## Uncharacterized protein (PA0068), Pseudomonas aeruginosa [Q9I764]

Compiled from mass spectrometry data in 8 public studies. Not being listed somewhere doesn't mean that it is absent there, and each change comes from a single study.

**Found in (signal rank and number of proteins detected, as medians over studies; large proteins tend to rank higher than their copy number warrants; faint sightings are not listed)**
* cultured cells  #1100 of 2800 (5 studies, 770 to 1300)
* cultured cells (Pseudomonas aeruginosa with Pseudomonas phage WCHPA-P1)  #1300 of 3400 (1 study)

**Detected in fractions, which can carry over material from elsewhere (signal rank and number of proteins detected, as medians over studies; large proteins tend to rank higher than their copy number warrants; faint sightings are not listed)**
* cultured cells, soluble fraction  #570 of 2200 (1 study)
* cultured cells, extracellular vesicles  #520 of 1800 (1 study)

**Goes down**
* carbenicillin (4 h) vs untreated 4 h control, in Pseudomonas aeruginosa clinical isolate LESB58 grown in cation-adjusted Mueller-Hinton broth: 2x (n=4)